## Bordetella pertussis petB (Cytochrome b)

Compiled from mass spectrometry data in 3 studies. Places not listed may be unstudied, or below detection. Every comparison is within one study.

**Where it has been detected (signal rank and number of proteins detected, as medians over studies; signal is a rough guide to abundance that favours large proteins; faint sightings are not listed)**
  cultured cells [rank 410 of 1500 (3 studies, 140 to 620)]

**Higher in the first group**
  Bordetella pertussis Tohama I cultured in Steiner-Scholte medium; hfq deletion vs wild type, both in iron-depleted medium: 3.8-fold (n=4)

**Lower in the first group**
  Bordetella pertussis Tohama I cultured in Steiner-Scholte medium; iron-depleted vs iron-replete medium, wild type: 12-fold (n=4)
  Bordetella pertussis Tohama I cultured in Steiner-Scholte medium; iron-depleted vs iron-replete medium, hfq mutant: 3.5-fold (n=4)